GNAI3 Guanine nucleotide binding protein (G protein), alpha inhibiting activity polypeptide 3, Bos taurus

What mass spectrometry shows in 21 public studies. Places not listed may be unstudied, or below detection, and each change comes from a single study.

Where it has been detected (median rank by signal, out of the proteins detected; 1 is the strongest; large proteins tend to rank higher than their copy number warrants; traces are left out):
• myoblasts; no. 240 of 4800 (1 study)
• kidney; no. 820 of 5200 (1 study)
• embryo; no. 640 of 1700 (1 study)
• cumulus cells; no. 840 of 2100 (1 study)
• rumen epithelium; no. 1300 of 3000 (1 study)
• corpus luteum; no. 1000 of 1700 (1 study)
• blastocyst; no. 1200 of 2200 (2 studies)
• granulosa cells; no. 1700 of 4100 (1 study)
• submandibular gland; no. 1600 of 3100 (1 study)
• testis; no. 2300 of 4400 (1 study)
• arcuate nucleus; no. 2300 of 4300 (1 study)
• anterior pituitary; no. 2300 of 3800 (1 study)
• MDBK cells (Bos taurus with Caprine alphaherpesvirus 1); no. 2200 of 3100 (1 study)

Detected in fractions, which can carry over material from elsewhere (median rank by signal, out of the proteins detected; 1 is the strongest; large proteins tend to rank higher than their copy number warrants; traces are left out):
• milk, extracellular vesicles; no. 120 of 500 (1 study)
• BL20 cells, extracellular vesicles (Bos taurus with Theileria annulata); no. 160 of 810 (1 study)
• seminal plasma, extracellular vesicles; no. 240 of 1800 (1 study)
• uterine fluid, extracellular vesicles; no. 350 of 2100 (1 study)
• blood serum, filter-retained particles; no. 280 of 1100 (1 study)
• lens cortex, insoluble fraction; no. 340 of 1200 (1 study)
• rod outer segments, membranes; no. 740 of 2900 (1 study)

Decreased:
• estrous cycle day 8-12 vs day 5-7, in corpus luteum of German Fleckvieh dairy cows: 1.7x (n=8)

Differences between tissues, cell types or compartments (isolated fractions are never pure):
• outer cortex region 2 vs inner cortex, in insoluble fraction of lens cortex fiber cells from bovine lenses: 10x higher (n=4)